# XP_020927854.1, nebulin-related-anchoring protein isoform X7 in Sus scrofa

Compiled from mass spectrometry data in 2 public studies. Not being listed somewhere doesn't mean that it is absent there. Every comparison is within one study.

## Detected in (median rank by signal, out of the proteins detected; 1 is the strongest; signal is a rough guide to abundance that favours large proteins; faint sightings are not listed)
- skeletal muscle  no. 580 of 2100 (1 study)
- skeletal muscle (upper arm)  no. 570 of 1600 (1 study)
- heart  no. 680 of 1700 (1 study)
- skeletal muscle (thigh)  no. 720 of 1700 (1 study)